Title: Escherichia coli actP (Cation/acetate symporter ActP)

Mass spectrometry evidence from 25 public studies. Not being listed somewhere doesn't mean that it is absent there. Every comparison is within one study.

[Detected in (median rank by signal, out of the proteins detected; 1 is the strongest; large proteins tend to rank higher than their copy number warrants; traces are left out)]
  biofilm: no. 450 of 2100 (2 studies, 410 to 500)
  cultured cells: no. 1000 of 1900 (16 studies, middle half 590 to 1300)
  biofilm (Proteus mirabilis with Escherichia coli): no. 3200 of 5300 (1 study)
  biofilm (Proteus mirabilis with Escherichia coli with Enterococcus faecalis): no. 3700 of 5700 (1 study)

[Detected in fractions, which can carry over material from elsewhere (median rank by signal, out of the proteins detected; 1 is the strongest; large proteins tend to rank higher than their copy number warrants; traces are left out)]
  cultured cells, membranes: no. 110 of 1300 (1 study)
  cultured cells, protein aggregates: no. 650 of 2400 (1 study)

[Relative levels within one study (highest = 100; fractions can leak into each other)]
  fractions of cultured cells: Tris/Triton X-100-soluble fraction 100, Tris/SDS-soluble fraction 37

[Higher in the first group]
  Escherichia coli K-12 MG1655 cultures; 5x rnpA49 amplification vs rnpA49 parent, both at 30 C: 1.6x (n=2)
  engineered formatotrophic Escherichia coli K4 strains carrying the mevalonate pathway plasmid; evolved K4Me1 vs K4e parental strain, during mevalonate production: 2.7x (n=4)
  engineered formatotrophic Escherichia coli K4 strains carrying the mevalonate pathway plasmid; evolved K4Me2 vs K4e parental strain, during mevalonate production: 2x (n=4)
  engineered formatotrophic Escherichia coli K4 strains; K4M* strain vs K4e parental strain: 2x (n=3)
  engineered formatotrophic Escherichia coli K4 strains; evolved K4Me1 vs K4e parental strain: 3x (n=3)
  engineered formatotrophic Escherichia coli K4 strains; evolved K4Me2 vs K4e parental strain: 2.9x (n=3)

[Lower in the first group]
  Escherichia coli cells; pta mutant vs wild type: 5.2x (n=3)
  Escherichia coli K-12 cells; valine added vs no addition, editing-deficient IleRS with clpB deletion: 1.7x (n=4)
  Escherichia coli W3110 Δrha cells carrying a rhamnose-inducible expression vector, grown in LB; periplasmic hGH production (Hbp signal peptide) vs empty vector: quantified only in empty vector (n=3)
  Escherichia coli W3110 Δrha cells carrying a rhamnose-inducible expression vector, grown in LB; periplasmic hGH production (PhoA signal peptide) vs empty vector: quantified only in empty vector (n=3)
  Escherichia coli ATCC 25922 grown to early stationary phase in Mueller-Hinton broth; nitroxoline-resistant mutant M7 vs wild type: quantified only in wild type (n=4)
  Escherichia coli ATCC 25922 grown to early stationary phase in Mueller-Hinton broth; nitroxoline-resistant mutant M10 vs wild type: quantified only in wild type (n=4)
  Escherichia coli K-12 MG1655 cultures; lon E240K suppressor vs rnpA49 parent, both at 30 C: 2.4x (n=2)
  Escherichia coli K-12 MG1655 cultures; lon E240K suppressor vs rnpA49 parent, both at 40 C: 3.5x (n=2)
  Escherichia coli ATCC 25922 cells grown in LB to early stationary phase; corramycin (0.125x MIC) vs DMSO: quantified only in DMSO control (n=4)
  Escherichia coli K-12 MG1655 cells in late stationary phase LB culture; tsp deletion vs wild type: 2.6x (n=3)

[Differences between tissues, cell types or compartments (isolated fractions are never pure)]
  Escherichia coli K-12 MG1655 cells grown in LB to early stationary phase; Tris/Triton X-100-soluble fraction vs Tris-soluble fraction: quantified only in Triton-soluble (n=3)
  Escherichia coli K-12 MG1655 cells grown in LB to early stationary phase; Tris/SDS-soluble fraction vs Tris-soluble fraction: quantified only in SDS-soluble (n=3)